# Nuclear pore-enriched fraction of human DLD-1 cells carrying auxin-degradable NUP153 (rows 1–232 of 2788)

NUP153 is a nucleoporin of the nuclear basket, the fibrous structure on the nuclear face of the pore. It contributes to transport. In this study it was needed to recruit TPR to pores reassembling after mitosis, but unlike the usual view of NUP153 as TPR's anchor, TPR stayed at already assembled pores when NUP153 was removed. In these DLD-1 colorectal cancer cells both NUP153 alleles carry an auxin-inducible degron, and the cells shown here were not given auxin. The fraction was made by detergent extraction and Empigen elution, which enriches pore complexes together with the nuclear lamina.

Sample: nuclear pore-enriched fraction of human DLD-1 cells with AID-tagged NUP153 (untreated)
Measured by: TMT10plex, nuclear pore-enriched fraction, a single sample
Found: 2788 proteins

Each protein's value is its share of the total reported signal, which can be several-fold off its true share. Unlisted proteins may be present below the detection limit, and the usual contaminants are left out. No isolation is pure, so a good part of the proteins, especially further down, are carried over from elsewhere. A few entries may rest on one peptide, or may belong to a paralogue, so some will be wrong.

| rank | symbol | description | share (ppm) | usual location |
| --- | --- | --- | --- | --- |
| 1 | ACTB | Actin, cytoplasmic 1 | 55000 | cytoplasm and cytoskeleton |
| 2 | LMNA | Prelamin-A/C | 52000 | nucleus and nucleoplasm |
| 3 | PLEC | Plectin | 52000 | cytoplasm and cytoskeleton |
| 4 | DSP | Desmoplakin | 23000 | cell junction and desmosome |
| 5 | EEF1A1 | Elongation factor 1-alpha 1 | 19000 | cytoplasm and nucleus |
| 6 | GAPDH | Glyceraldehyde-3-phosphate dehydrogenase | 16000 | cytoplasm and cytosol |
| 7 | HNRNPA1 | Heterogeneous nuclear ribonucleoprotein A1 | 15000 | nucleus and cytoplasm |
| 8 | SFPQ | Splicing factor, proline- and glutamine-rich | 15000 | nucleus and cytoplasm |
| 9 | LMNB1 | Lamin-B1 | 14000 | nucleus |
| 10 | AHNAK | Neuroblast differentiation-associated protein AHNAK | 13000 | nucleus |
| 11 | PARP1 | Poly [ADP-ribose] polymerase 1 | 13000 | chromosome and nucleus |
| 12 | HNRNPC | Heterogeneous nuclear ribonucleoproteins C1/C2 | 12000 | nucleus |
| 13 | HNRNPL | Heterogeneous nuclear ribonucleoprotein L | 12000 | nucleus and nucleoplasm |
| 14 | NONO | Non-POU domain-containing octamer-binding protein | 12000 | nucleus and nucleolus |
| 15 | SYNCRIP | Heterogeneous nuclear ribonucleoprotein Q | 9300 | cytoplasm and microsome |
| 16 | HNRNPA2B1 | Heterogeneous nuclear ribonucleoproteins A2/B1 | 9100 | nucleus and nucleoplasm |
| 17 | SPTAN1 | Spectrin alpha chain, non-erythrocytic 1 | 8800 | cytoplasm and cytoskeleton |
| 18 | SPTBN1 | Spectrin beta chain, non-erythrocytic 1 | 8300 | cytoplasm and cytoskeleton |
| 19 | LMNB2 | Lamin-B2 | 8200 | nucleus |
| 20 | TUBB4B | Tubulin beta-4B chain | 8000 | cytoplasm and cytoskeleton |
| 21 | PPL | Periplakin | 7400 | cell junction and desmosome |
| 22 | HNRNPA3 | Heterogeneous nuclear ribonucleoprotein A3 | 7400 | nucleus |
| 23 | HNRNPU | Heterogeneous nuclear ribonucleoprotein U | 7100 | nucleus and chromosome |
| 24 | FLNA | Filamin-A | 6200 | cytoplasm and cell cortex |
| 25 | TPR | Nucleoprotein TPR | 6000 | nucleus and nuclear pore complex |
| 26 | DDX17 | Probable ATP-dependent RNA helicase DDX17 | 5900 | nucleus and nucleolus |
| 27 | RBMX | RNA-binding motif protein, X chromosome | 5700 | nucleus |
| 28 | HMGB1 | High mobility group protein B1 | 5300 | nucleus and chromosome |
| 29 | EZR | Ezrin | 5000 | apical cell membrane and cell projection |
| 30 | CORO1A | Coronin-1A | 4500 | cytoplasm and cytoskeleton |
| 31 | NPM1 | Nucleophosmin | 4400 | nucleus and nucleolus |
| 32 | HSPA8 | Heat shock cognate 71 kDa protein | 4300 | cytoplasm and melanosome |
| 33 | LIMA1 | LIM domain and actin-binding protein 1 | 4300 | cytoplasm and cell junction |
| 34 | HMGB2 | High mobility group protein B2 | 4200 | nucleus and chromosome |
| 35 | RANBP2 | E3 SUMO-protein ligase RanBP2 | 4100 | nucleus and nuclear pore complex |
| 36 | DDX5 | Probable ATP-dependent RNA helicase DDX5 | 4100 | nucleus and nucleolus |
| 37 | RCC2 | Protein RCC2 | 4000 | nucleus and nucleolus |
| 38 | PRPF8 | Pre-mRNA-processing-splicing factor 8 | 3900 | nucleus |
| 39 | SMCHD1 | Structural maintenance of chromosomes flexible hinge domain-containing protein 1 | 3900 | chromosome |
| 40 | HNRNPR | Heterogeneous nuclear ribonucleoprotein R | 3800 | nucleus and microsome |
| 41 | CORO1C | Coronin-1C | 3800 | cell membrane and cell projection |
| 42 | CTTN | Src substrate cortactin | 3700 | cytoplasm and cytoskeleton |
| 43 | DSG2 | Desmoglein-2 | 3600 | cell membrane and cell junction |
| 44 | HNRNPA0 | Heterogeneous nuclear ribonucleoprotein A0 | 3600 | nucleus |
| 45 | DDX3X | ATP-dependent RNA helicase DDX3X | 3500 | cell membrane and nucleus |
| 46 | SNRNP200 | U5 small nuclear ribonucleoprotein 200 kDa helicase | 3200 | nucleus |
| 47 | DDX21 | Nucleolar RNA helicase 2 | 3200 | nucleus and nucleolus |
| 48 | PPIB | Peptidyl-prolyl cis-trans isomerase B | 3200 | virion and endoplasmic reticulum |
| 49 | SEPTIN9 | Septin-9 | 3200 | cytoplasm and cytoskeleton |
| 50 | FUS | RNA-binding protein FUS | 3100 | nucleus |
| 51 | CORO1B | Coronin-1B | 3100 | cytoplasm and cytoskeleton |
| 52 | NOP56 | Nucleolar protein 56 | 3000 | nucleus and nucleolus |
| 53 | TOP2A | DNA topoisomerase 2-alpha | 3000 | cytoplasm and nucleus |
| 54 | TOP2B | DNA topoisomerase 2-beta | 2900 | nucleus and nucleolus |
| 55 | SNRNP70 | U1 small nuclear ribonucleoprotein 70 kDa | 2900 | nucleus and nucleoplasm |
| 56 | PKP2 | Plakophilin-2 | 2800 | nucleus and cell junction |
| 57 | PTBP1 | Polypyrimidine tract-binding protein 1 | 2800 | nucleus |
| 58 | NOLC1 | Nucleolar and coiled-body phosphoprotein 1 | 2700 | nucleus and nucleolus |
| 59 | PSIP1 | PC4 and SFRS1-interacting protein | 2700 | nucleus |
| 60 | CHD4 | Chromodomain-helicase-DNA-binding protein 4 | 2700 | nucleus and cytoplasm |
| 61 | SMC1A | Structural maintenance of chromosomes protein 1A | 2600 | nucleus and chromosome |
| 62 | PSPC1 | Paraspeckle component 1 | 2600 | nucleus and nucleolus |
| 63 | CGN | Cingulin | 2600 | cell junction and tight junction |
| 64 | DEK | Protein DEK | 2600 | nucleus |
| 65 | SMC3 | Structural maintenance of chromosomes protein 3 | 2600 | nucleus and chromosome |
| 66 | LMO7 | LIM domain only protein 7 | 2600 |  |
| 67 | JUP | Junction plakoglobin | 2500 | cell junction and adherens junction |
| 68 | FLNB | Filamin-B | 2500 | cytoplasm and cell cortex |
| 69 | ILF3 | Interleukin enhancer-binding factor 3 | 2400 | nucleus and nucleolus |
| 70 | MYH9 | Myosin-9 | 2400 | cytoplasm and cytoskeleton |
| 71 | SAFB2 | Scaffold attachment factor B2 | 2400 | cytoplasm and nucleus |
| 72 | ACIN1 | Apoptotic chromatin condensation inducer in the nucleus | 2400 | nucleus and nucleoplasm |
| 73 | RBM14 | RNA-binding protein 14 | 2300 | nucleus and nucleolus |
| 74 | TMPO | c("Lamina-associated polypeptide 2, isoforms beta/gamma | 2300 |  |
| 75 | NCL | Nucleolin | 2200 | nucleus and nucleolus |
| 76 | TOP1 | DNA topoisomerase 1 | 2200 | nucleus and nucleolus |
| 77 | MCM3 | DNA replication licensing factor MCM3 | 2200 | nucleus and chromosome |
| 78 | TJP1 | Tight junction protein 1 | 2200 | cell membrane and cell junction |
| 79 | SUPT16H | FACT complex subunit SPT16 | 2200 | nucleus and chromosome |
| 80 | KHDRBS1 | KH domain-containing, RNA-binding, signal transduction-associated protein 1 | 2200 | nucleus and cytoplasm |
| 81 | SUB1 | Activated RNA polymerase II transcriptional coactivator p15 | 2100 | nucleus |
| 82 | RALY | RNA-binding protein Raly | 2000 | nucleus |
| 83 | THRAP3 | Thyroid hormone receptor-associated protein 3 | 2000 | nucleus and nucleoplasm |
| 84 | TCOF1 | Treacle protein | 2000 | nucleus and nucleolus |
| 85 | MKI67 | Proliferation marker protein Ki-67 | 2000 | chromosome and nucleus |
| 86 | SRSF3 | Serine/arginine-rich splicing factor 3 | 2000 | nucleus and cytoplasm |
| 87 | EWSR1 | RNA-binding protein EWS | 2000 | nucleus and cytoplasm |
| 88 | ALDOA | Fructose-bisphosphate aldolase A | 2000 | cytoplasm and myofibril |
| 89 | SP100 | Nuclear autoantigen Sp-100 | 1900 | nucleus and pml body |
| 90 | PRPF40A | Pre-mRNA-processing factor 40 homolog A | 1900 | nucleus |
| 91 | EFTUD2 | 116 kDa U5 small nuclear ribonucleoprotein component | 1900 | nucleus |
| 92 | THOC2 | THO complex subunit 2 | 1800 | nucleus and cytoplasm |
| 93 | FBL | rRNA 2'-O-methyltransferase fibrillarin | 1800 | nucleus and nucleolus |
| 94 | HNRNPK | Heterogeneous nuclear ribonucleoprotein K | 1700 | cytoplasm and nucleus |
| 95 | PCNA | Proliferating cell nuclear antigen | 1700 | nucleus |
| 96 | HCFC1 | Host cell factor 1 | 1700 | cytoplasm and nucleus |
| 97 | DYNC1H1 | Cytoplasmic dynein 1 heavy chain 1 | 1700 | cytoplasm and cytoskeleton |
| 98 | UBTF | Nucleolar transcription factor 1 | 1600 | nucleus and nucleolus |
| 99 | MISP | Mitotic interactor and substrate of PLK1 | 1600 | cell junction and focal adhesion |
| 100 | MCM6 | DNA replication licensing factor MCM6 | 1600 | nucleus and chromosome |
| 101 | SAFB | Scaffold attachment factor B1 | 1600 | nucleus |
| 102 | TAF15 | TATA-binding protein-associated factor 2N | 1600 | nucleus and cytoplasm |
| 103 | SEPTIN7 | Septin-7 | 1600 | cytoplasm and chromosome |
| 104 | HSPA5 | Endoplasmic reticulum chaperone BiP | 1600 | endoplasmic reticulum and melanosome |
| 105 | TJP2 | Tight junction protein 2 | 1600 | cell junction and adherens junction |
| 106 | SEPTIN11 | Septin-11 | 1500 | cytoplasm and cytoskeleton |
| 107 | SSRP1 | FACT complex subunit SSRP1 | 1500 | nucleus and nucleolus |
| 108 | SMARCC1 | SWI/SNF complex subunit SMARCC1 | 1500 | nucleus and cytoplasm |
| 109 | RBBP7 | Histone-binding protein RBBP7 | 1500 | nucleus |
| 110 | PDCD11 | Protein RRP5 homolog | 1500 | nucleus and nucleolus |
| 111 | PRKDC | DNA-dependent protein kinase catalytic subunit | 1500 | nucleus and nucleolus |
| 112 | MACF1 | Microtubule-actin cross-linking factor 1, isoforms 1/2/3/4/5 | 1500 | cytoplasm and cytoskeleton |
| 113 | TUBB | Tubulin beta chain | 1500 | cytoplasm and cytoskeleton |
| 114 | MCM4 | DNA replication licensing factor MCM4 | 1500 | nucleus and chromosome |
| 115 | MAP4 | Microtubule-associated protein 4 | 1400 | cytoplasm and cytoskeleton |
| 116 | DNMT1 | DNA (cytosine-5)-methyltransferase 1 | 1400 | nucleus |
| 117 | MYO1C | Unconventional myosin-Ic | 1300 | cytoplasm and nucleus |
| 118 | CAPZB | F-actin-capping protein subunit beta | 1300 | cytoplasm and cytoskeleton |
| 119 | KTN1 | Kinectin | 1300 | endoplasmic reticulum |
| 120 | RBM25 | RNA-binding protein 25 | 1300 | nucleus and cytoplasm |
| 121 | HNRNPD | Heterogeneous nuclear ribonucleoprotein D0 | 1300 | nucleus and cytoplasm |
| 122 | ACTR2 | Actin-related protein 2 | 1300 | cytoplasm and cytoskeleton |
| 123 | UACA | Uveal autoantigen with coiled-coil domains and ankyrin repeats | 1300 | nucleus and cytoplasm |
| 124 | BCLAF1 | Bcl-2-associated transcription factor 1 | 1300 | cytoplasm and nucleus |
| 125 | NUMA1 | Nuclear mitotic apparatus protein 1 | 1300 | nucleus and nucleoplasm |
| 126 | POF1B | Protein POF1B | 1300 | cell junction and tight junction |
| 127 | CRYZ | Quinone oxidoreductase | 1300 | cytoplasm |
| 128 | CBX5 | Chromobox protein homolog 5 | 1200 | nucleus and chromosome |
| 129 | SMARCA4 | SWI/SNF-related matrix-associated actin-dependent regulator of chromatin subfamily A member 4 | 1200 | nucleus |
| 130 | ARID1A | AT-rich interactive domain-containing protein 1A | 1200 | nucleus |
| 131 | ARPC1B | Actin-related protein 2/3 complex subunit 1B | 1200 | cytoplasm and cytoskeleton |
| 132 | DHX9 | ATP-dependent RNA helicase A | 1200 | nucleus and nucleoplasm |
| 133 | NUP133 | Nuclear pore complex protein Nup133 | 1200 | nucleus and nuclear pore complex |
| 134 | CD2AP | CD2-associated protein | 1200 | cytoplasm and cytoskeleton |
| 135 | RRBP1 | Ribosome-binding protein 1 | 1100 | endoplasmic reticulum |
| 136 | MCM2 | DNA replication licensing factor MCM2 | 1100 | nucleus and chromosome |
| 137 | ACTR3 | Actin-related protein 3 | 1100 | cytoplasm and cytoskeleton |
| 138 | AKAP9 | A-kinase anchor protein 9 | 1100 | Golgi and cytoplasm |
| 139 | MDH2 | Malate dehydrogenase, mitochondrial | 1100 | mitochondrion |
| 140 | DNM2 | Dynamin-2 | 1100 | cytoplasm and cytoskeleton |
| 141 | LIG3 | DNA ligase 3 | 1100 | mitochondrion and nucleus |
| 142 | RAE1 | mRNA export factor RAE1 | 1100 | cytoplasm and nucleus |
| 143 | CIRBP | Cold-inducible RNA-binding protein | 1100 | nucleus and nucleoplasm |
| 144 | PRPF19 | Pre-mRNA-processing factor 19 | 1000 | nucleus and nucleoplasm |
| 145 | NUP153 | Nuclear pore complex protein Nup153 | 1000 | nucleus and nuclear pore complex |
| 146 | CKAP4 | Cytoskeleton-associated protein 4 | 1000 | endoplasmic reticulum and cell membrane |
| 147 | EPRS1 | Bifunctional glutamate/proline--tRNA ligase | 1000 | cytoplasm and cytosol |
| 148 | MCM5 | DNA replication licensing factor MCM5 | 1000 | nucleus and chromosome |
| 149 | SRRM2 | Serine/arginine repetitive matrix protein 2 | 1000 | nucleus |
| 150 | DDX23 | Probable ATP-dependent RNA helicase DDX23 | 1000 | nucleus and chromosome |
| 151 | MCM7 | DNA replication licensing factor MCM7 | 1000 | nucleus and chromosome |
| 152 | SF3B3 | Splicing factor 3B subunit 3 | 1000 | nucleus |
| 153 | NUP214 | Nuclear pore complex protein Nup214 | 1000 | nucleus and nuclear pore complex |
| 154 | PNN | Pinin | 1000 | nucleus and cell junction |
| 155 | BUB3 | Mitotic checkpoint protein BUB3 | 1000 | nucleus and chromosome |
| 156 | ADD1 | Alpha-adducin | 1000 | cytoplasm and cytoskeleton |
| 157 | RAD50 | DNA repair protein RAD50 | 1000 | nucleus and chromosome |
| 158 | NUP98 | Nuclear pore complex protein Nup98-Nup96 | 1000 | nucleus and nuclear pore complex |
| 159 | SMARCA5 | SWI/SNF-related matrix-associated actin-dependent regulator of chromatin subfamily A member 5 | 1000 | nucleus and chromosome |
| 160 | FKBP3 | Peptidyl-prolyl cis-trans isomerase FKBP3 | 990 | nucleus |
| 161 | MYO1B | Unconventional myosin-Ib | 990 |  |
| 162 | CRYBG1 | Beta/gamma crystallin domain-containing protein 1 | 980 |  |
| 163 | SAP18 | Histone deacetylase complex subunit SAP18 | 980 | nucleus and cytoplasm |
| 164 | VRK1 | Serine/threonine-protein kinase VRK1 | 970 | nucleus and cytoplasm |
| 165 | SRRM1 | Serine/arginine repetitive matrix protein 1 | 970 | nucleus |
| 166 | SMARCC2 | SWI/SNF complex subunit SMARCC2 | 970 | nucleus |
| 167 | PDS5B | Sister chromatid cohesion protein PDS5 homolog B | 970 | nucleus |
| 168 | CNN3 | Calponin-3 | 970 |  |
| 169 | ABCF1 | ATP-binding cassette sub-family F member 1 | 970 | cytoplasm and nucleus |
| 170 | LUZP1 | Leucine zipper protein 1 | 970 | cytoplasm and cytoskeleton |
| 171 | BAIAP2L1 | BAR/IMD domain-containing adapter protein 2-like 1 | 960 | cytoplasm and cytoskeleton |
| 172 | CDC42BPB | Serine/threonine-protein kinase MRCK beta | 950 | cytoplasm and cell membrane |
| 173 | EIF5B | Eukaryotic translation initiation factor 5B | 950 | cytoplasm |
| 174 | MPRIP | Myosin phosphatase Rho-interacting protein | 950 | cytoplasm and cytoskeleton |
| 175 | DHX15 | ATP-dependent RNA helicase DHX15 | 940 | nucleus and nucleolus |
| 176 | NUP93 | Nuclear pore complex protein Nup93 | 940 | nucleus and nuclear pore complex |
| 177 | HDAC2 | Histone deacetylase 2 | 940 | nucleus and cytoplasm |
| 178 | SVIL | Supervillin | 930 | cell membrane and cytoplasm |
| 179 | CLIP1 | CAP-Gly domain-containing linker protein 1 | 930 | cytoplasm and cytoskeleton |
| 180 | SF3B2 | Splicing factor 3B subunit 2 | 900 | nucleus |
| 181 | RBBP6 | E3 ubiquitin-protein ligase RBBP6 | 880 | nucleus and nucleolus |
| 182 | PKM | Pyruvate kinase PKM | 880 | cytoplasm and nucleus |
| 183 | MTA2 | Metastasis-associated protein MTA2 | 870 | nucleus |
| 184 | ZNF638 | Zinc finger protein 638 | 870 | nucleus |
| 185 | BAZ1A | Bromodomain adjacent to zinc finger domain protein 1A | 870 | nucleus |
| 186 | NT5E | 5'-nucleotidase | 870 | cell membrane |
| 187 | LAD1 | Ladinin-1 | 860 | secreted and extracellular space |
| 188 | RECQL | ATP-dependent DNA helicase Q1 | 850 | nucleus |
| 189 | HSD17B4 | Peroxisomal multifunctional enzyme type 2 | 850 | peroxisome |
| 190 | ADNP | Activity-dependent neuroprotector homeobox protein | 850 | nucleus and chromosome |
| 191 | PWP2 | Periodic tryptophan protein 2 homolog | 840 | nucleus and nucleolus |
| 192 | ACTL6A | Actin-like protein 6A | 830 | nucleus |
| 193 | VILL | Villin-like protein | 820 |  |
| 194 | PA2G4 | Proliferation-associated protein 2G4 | 810 | cytoplasm and nucleus |
| 195 | PRDX1 | Peroxiredoxin-1 | 800 | cytoplasm and melanosome |
| 196 | WDR3 | WD repeat-containing protein 3 | 800 | nucleus and nucleolus |
| 197 | RUVBL1 | RuvB-like 1 | 800 | nucleus and nucleoplasm |
| 198 | NOP58 | Nucleolar protein 58 | 790 | nucleus and nucleolus |
| 199 | APEX1 | DNA repair nuclease/redox regulator APEX1 | 790 | nucleus and nucleolus |
| 200 | SART1 | U4/U6.U5 tri-snRNP-associated protein 1 | 790 | nucleus |
| 201 | MYO1D | Unconventional myosin-Id | 780 | cytoplasm and perikaryon |
| 202 | HNRNPAB | Heterogeneous nuclear ribonucleoprotein A/B | 760 | nucleus and cytoplasm |
| 203 | WDR36 | WD repeat-containing protein 36 | 760 |  |
| 204 | RFC1 | Replication factor C subunit 1 | 750 | nucleus |
| 205 | TP53BP1 | TP53-binding protein 1 | 740 | nucleus and chromosome |
| 206 | UHRF1 | E3 ubiquitin-protein ligase UHRF1 | 740 | nucleus |
| 207 | ARPC1A | Actin-related protein 2/3 complex subunit 1A | 740 | cytoplasm and cytoskeleton |
| 208 | AFDN | Afadin | 730 | cell junction and adherens junction |
| 209 | NAT10 | RNA cytidine acetyltransferase | 730 | nucleus and nucleolus |
| 210 | CHAMP1 | Chromosome alignment-maintaining phosphoprotein 1 | 720 | nucleus and chromosome |
| 211 | NOP2 | 28S rRNA (cytosine(4447)-C(5))-methyltransferase | 720 | nucleus and nucleolus |
| 212 | PKP3 | Plakophilin-3 | 710 | nucleus and cell junction |
| 213 | BAIAP2 | BAR/IMD domain-containing adapter protein 2 | 710 | cytoplasm and membrane |
| 214 | NUP160 | Nuclear pore complex protein Nup160 | 700 | nucleus and nuclear pore complex |
| 215 | ALDH18A1 | Delta-1-pyrroline-5-carboxylate synthase | 690 | mitochondrion |
| 216 | KDM1A | Lysine-specific histone demethylase 1A | 690 | nucleus and chromosome |
| 217 | SMC6 | Structural maintenance of chromosomes protein 6 | 680 | nucleus and chromosome |
| 218 | THOC1 | THO complex subunit 1 | 680 | nucleus and nucleoplasm |
| 219 | SCEL | Sciellin | 670 | cytoplasm and membrane |
| 220 | EIF2A | Eukaryotic translation initiation factor 2A | 670 |  |
| 221 | RPL4 | Large ribosomal subunit protein uL4 | 670 | cytoplasm |
| 222 | POLR1A | DNA-directed RNA polymerase I subunit RPA1 | 670 | nucleus and nucleolus |
| 223 | MYL6 | Myosin light polypeptide 6 | 660 |  |
| 224 | TCERG1 | Transcription elongation regulator 1 | 660 | nucleus |
| 225 | GRHL2 | Grainyhead-like protein 2 homolog | 660 | nucleus and membrane |
| 226 | HNRNPDL | Heterogeneous nuclear ribonucleoprotein D-like | 650 | nucleus and cytoplasm |
| 227 | MTREX | Exosome RNA helicase MTR4 | 650 | nucleus and nucleoplasm |
| 228 | SF3B1 | Splicing factor 3B subunit 1 | 650 | nucleus |
| 229 | CPSF1 | Cleavage and polyadenylation specificity factor subunit 1 | 650 | nucleus and nucleoplasm |
| 230 | TBL3 | Transducin beta-like protein 3 | 650 | nucleus and nucleolus |
| 231 | RIF1 | Telomere-associated protein RIF1 | 640 | nucleus and chromosome |
| 232 | NUP54 | Nucleoporin p54 | 630 | nucleus and nuclear pore complex |

Cytoplasmic actin, lamin A/C and plectin lead the list, with desmoplakin, elongation factor 1-alpha and GAPDH close behind. This is typical of a crude pore preparation that retains cytoskeleton and lamina. The nucleoporins TPR and RANBP2 sit among the top few dozen proteins, alongside many hnRNPs. Keratins were excluded during the authors' processing.